Conditioned-medium proteome of human THP-1 macrophages after M1 polarisation with interferon-γ and LPS

PMA-differentiated THP-1 macrophages were treated with interferon-γ and lipopolysaccharide to induce a pro-inflammatory M1 state, or left unpolarised (M0). Proteins in their serum-free conditioned medium were then compared. Interferon-γ acts through STAT1 to switch on antiviral and antigen-presentation genes, and lipopolysaccharide acts through TLR4 to induce inflammatory chemokines.

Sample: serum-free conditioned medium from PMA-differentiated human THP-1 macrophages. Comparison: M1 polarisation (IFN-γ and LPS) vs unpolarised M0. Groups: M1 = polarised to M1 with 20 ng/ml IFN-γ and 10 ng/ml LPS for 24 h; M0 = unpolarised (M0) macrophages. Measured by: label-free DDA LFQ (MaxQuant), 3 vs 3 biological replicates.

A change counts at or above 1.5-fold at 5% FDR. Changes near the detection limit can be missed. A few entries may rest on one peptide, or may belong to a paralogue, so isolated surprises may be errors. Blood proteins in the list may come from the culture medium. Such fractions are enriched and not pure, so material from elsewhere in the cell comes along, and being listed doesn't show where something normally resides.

Of 779 proteins tested, 78 were higher and 68 lower in “M1” than in “M0”.

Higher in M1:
Gene	Name	Fold	q
WARS1	Tryptophan--tRNA ligase, cytoplasmic	24-fold	0.0001
SOD2	Superoxide dismutase [Mn], mitochondrial	16-fold	0.001
ISG15	Ubiquitin-like protein ISG15	15-fold	3e-05
STAT1	Signal transducer and activator of transcription 1-alpha/beta	5.6-fold	0.0001
ICAM1	Intercellular adhesion molecule 1	5.6-fold	0.0005
PLEK	Pleckstrin	5.5-fold	0.0001
CHI3L1	Chitinase-3-like protein 1	5.4-fold	1e-05
IFI30	Gamma-interferon-inducible lysosomal thiol reductase	4-fold	0.0001
NAMPT	Nicotinamide phosphoribosyltransferase	3.7-fold	0.001
SPP1	Osteopontin	3.5-fold	0.0004
CTSL	Procathepsin L	3.4-fold	9e-05
H1-0	Histone H1.0	3.3-fold	0.01
NEU1	Sialidase-1	3.2-fold	0.01
MVP	Major vault protein	3-fold	0.0003
CTSB	Cathepsin B	2.9-fold	0.0001
S100A11	Protein S100-A11	2.9-fold	0.0004
CTSS	Cathepsin S	2.9-fold	0.0003
FTH1	Ferritin heavy chain	2.7-fold	0.01
SIRPA/SIRPB1	Tyrosine-protein phosphatase non-receptor type substrate 1	2.7-fold	0.001
S100A8	Protein S100-A8	2.7-fold	0.03
HLA-A	HLA class I histocompatibility antigen, A alpha chain	2.6-fold	0.0002
B2M	Beta-2-microglobulin	2.5-fold	0.003
CTSD	Cathepsin D	2.4-fold	0.0001
ORM1	Alpha-1-acid glycoprotein 1	2.4-fold	0.05
H1-5	Histone H1.5	2.3-fold	0.003
NIBAN2	Protein Niban 2	2.3-fold	0.001
HLA-C/HLA-H	HLA class I histocompatibility antigen, C alpha chain	2.3-fold	0.002
LAP3	Cytosol aminopeptidase	2.1-fold	0.001
RPL32	Large ribosomal subunit protein eL32	2.1-fold	0.0007
S100A9	Protein S100-A9	2.1-fold	0.01
IFI16	Gamma-interferon-inducible protein 16	2.1-fold	0.001
PLAUR	Urokinase plasminogen activator surface receptor	2.1-fold	0.002
H3C15	Histone H3.2	2.1-fold	0.03
H1-10	Histone H1.10	2-fold	0.02
SLC16A3	Monocarboxylate transporter 4	2-fold	0.006
RPL15	Large ribosomal subunit protein eL15	1.9-fold	0.03
ALDOB	Fructose-bisphosphate aldolase B	1.9-fold	0.02
PDIA3	Protein disulfide-isomerase A3	1.9-fold	0.001
TOP1	DNA topoisomerase 1	1.9-fold	0.009
H1-4	Histone H1.4	1.8-fold	0.009
ACSL4	Long-chain-fatty-acid--CoA ligase 4	1.8-fold	0.01
SERPINB1	Leukocyte elastase inhibitor	1.8-fold	0.01
UQCRC1	Cytochrome b-c1 complex subunit 1, mitochondrial	1.8-fold	0.02
AMPD3	AMP deaminase 3	1.8-fold	0.03
HSPA1A/HSPA1B	Heat shock 70 kDa protein 1A	1.7-fold	0.04
NIBAN1	Protein Niban 1	1.7-fold	0.02
RRBP1	Ribosome-binding protein 1	1.7-fold	0.01
VIM	Vimentin	1.7-fold	0.01
PECAM1	Platelet endothelial cell adhesion molecule	1.7-fold	0.02
KARS1	Lysine--tRNA ligase	1.6-fold	0.03
SRSF7	Serine/arginine-rich splicing factor 7	1.6-fold	0.01
RPS26/RPS26P11	Small ribosomal subunit protein eS26	1.6-fold	0.04
BASP1	Brain acid soluble protein 1	1.6-fold	0.01
NUDCD1	NudC domain-containing protein 1	1.6-fold	0.03
H4C1	Histone H4	1.6-fold	0.02
PSME1	Proteasome activator complex subunit 1	1.6-fold	0.01
ATP5F1B	ATP synthase F(1) complex subunit beta, mitochondrial	1.6-fold	0.03
ANXA11	Annexin A11	1.5-fold	0.03
PSAP	Prosaposin	1.5-fold	0.01
ANXA1	Annexin A1	1.5-fold	0.01
LGALS9/LGALS9C/LGALS9B	Galectin-9	1.5-fold	0.02
NAPA	Alpha-soluble NSF attachment protein	1.5-fold	0.01

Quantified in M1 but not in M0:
Gene	Description	Replicates detected
CXCL8	Interleukin-8	3/3
CXCL10	C-X-C motif chemokine 10	3/3
GBP1	Guanylate-binding protein 1	3/3
PINLYP	phospholipase A2 inhibitor and Ly6/PLAUR domain-containing protein	3/3
CXCL9	C-X-C motif chemokine 9	3/3
GALM	Galactose mutarotase	3/3
IFIT1	Antiviral innate immune response effector IFIT1	3/3
SERPING1	Plasma protease C1 inhibitor	3/3
MARCKS	Myristoylated alanine-rich C-kinase substrate	3/3
SEMA7A	Semaphorin-7A	3/3
RCN1	Reticulocalbin-1	3/3
CCL5	C-C motif chemokine 5	3/3
IFITM2/IFITM3/IFITM1	Interferon-induced transmembrane protein 2	3/3
APOL2	Apolipoprotein L2	3/3
TAP1	Antigen peptide transporter 1	3/3
COX5B	Cytochrome c oxidase subunit 5B, mitochondrial	3/3

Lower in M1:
Gene	Description	Fold	q
RNASET2	Ribonuclease T2	5.4-fold	1e-05
SERPINF1	Pigment epithelium-derived factor	4.8-fold	0.0001
PARP1	Poly [ADP-ribose] polymerase 1	4.1-fold	3e-05
MMP1	Interstitial collagenase	3.3-fold	0.0003
CST3	Cystatin-C	2.8-fold	0.01
S100A4	Protein S100-A4	2.7-fold	9e-05
SPTAN1	Spectrin alpha chain, non-erythrocytic 1	2.7-fold	0.001
CAP1	Adenylyl cyclase-associated protein 1	2.7-fold	0.0002
CLEC11A	C-type lectin domain family 11 member A	2.6-fold	0.0007
SH3BGRL	Adapter SH3BGRL	2.5-fold	0.003
ARHGDIB	Rho GDP-dissociation inhibitor 2	2.3-fold	0.0004
DBI	Acyl-CoA-binding protein	2.1-fold	0.02
FUS	RNA-binding protein FUS	2.1-fold	0.001
HMGN2/HMGN3	Non-histone chromosomal protein HMG-17	2.1-fold	0.01
NUCKS1	Nuclear ubiquitous casein and cyclin-dependent kinase substrate 1	2.1-fold	0.003
MAN2B1	Lysosomal alpha-mannosidase	2.1-fold	0.004
TMSB4X	Thymosin beta-4	2-fold	0.04
PRDX6	Peroxiredoxin-6	2-fold	0.0006
FABP4	Fatty acid-binding protein, adipocyte	1.9-fold	0.004
GSR	Glutathione reductase, mitochondrial	1.9-fold	0.005
GSN	Gelsolin	1.9-fold	0.001
PYGB	Glycogen phosphorylase, brain form	1.9-fold	0.01
DPP7	Dipeptidyl peptidase 2	1.9-fold	0.003
FEN1	Flap endonuclease 1	1.9-fold	0.04
RPS20	Small ribosomal subunit protein uS10	1.8-fold	0.01
UFC1	Ubiquitin-fold modifier-conjugating enzyme 1	1.8-fold	0.02
CDC42	Cell division control protein 42 homolog	1.8-fold	0.003
SEPTIN11	Septin-11	1.8-fold	0.01
RPS14	Small ribosomal subunit protein uS11	1.8-fold	0.006
APEX1	DNA repair nuclease/redox regulator APEX1	1.8-fold	0.006
RAC1/RAC3	Ras-related C3 botulinum toxin substrate 1	1.7-fold	0.006
CD44	CD44 antigen	1.7-fold	0.01
QSOX1	Sulfhydryl oxidase 1	1.7-fold	0.01
RAN	GTP-binding nuclear protein Ran	1.7-fold	0.003
RPL11	Large ribosomal subunit protein uL5	1.7-fold	0.03
SFXN3	Sideroflexin-3	1.7-fold	0.03
DPYSL2	Dihydropyrimidinase-related protein 2	1.7-fold	0.02
LDHB	L-lactate dehydrogenase B chain	1.7-fold	0.002
CSK	Tyrosine-protein kinase CSK	1.6-fold	0.03
CPPED1	Serine/threonine-protein phosphatase CPPED1	1.6-fold	0.02
SEPTIN7	Septin-7	1.6-fold	0.05
ACTB	Actin, cytoplasmic 1	1.6-fold	0.01
MAPRE1	Microtubule-associated protein RP/EB family member 1	1.6-fold	0.04
CORO1A	Coronin-1A	1.6-fold	0.01
VCL	Vinculin	1.6-fold	0.01
HMGB2	High mobility group protein B2	1.6-fold	0.02
RPSA	Small ribosomal subunit protein uS2	1.6-fold	0.02
VARS1	Valine--tRNA ligase	1.6-fold	0.04
ARPC1B	Actin related protein 2/3 complex subunit 1B	1.6-fold	0.02
SCP2	Sterol carrier protein 2	1.5-fold	0.02
CYCS	Cytochrome c	1.5-fold	0.02
PARK7	Parkinson disease protein 7	1.5-fold	0.02

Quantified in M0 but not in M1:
Symbol	Protein name	Replicates detected
SEC61B	Protein transport protein Sec61 subunit beta	3/3
RPL17	Large ribosomal subunit protein uL22	3/3
RPS28	Small ribosomal subunit protein eS28	3/3
PICALM	Phosphatidylinositol-binding clathrin assembly protein	3/3
TXNDC17	Thioredoxin domain-containing protein 17	3/3
CKAP5	Cytoskeleton-associated protein 5	3/3
CD14	Monocyte differentiation antigen CD14	3/3
TXNDC12	Thioredoxin domain-containing protein 12	3/3
SNRPA	U1 small nuclear ribonucleoprotein A	3/3
MAGOHB/MAGOH	Protein mago nashi homolog 2	3/3
GGH	Gamma-glutamyl hydrolase	3/3
CBX5	Chromobox protein homolog 5	3/3
IGFBP4	Insulin-like growth factor-binding protein 4	3/3
NACA	Nascent polypeptide-associated complex subunit alpha, muscle-specific form	3/3
PTMA	Prothymosin alpha	3/3
TES	Testin	3/3

The chemokines CXCL8, CXCL9, CXCL10 and CCL5 were detected only in M1 medium. Interferon-stimulated proteins also rise, including GBP1, IFIT1, ISG15, WARS1, STAT1 and MHC class I with B2M. CD14 was not detected in the M1 medium.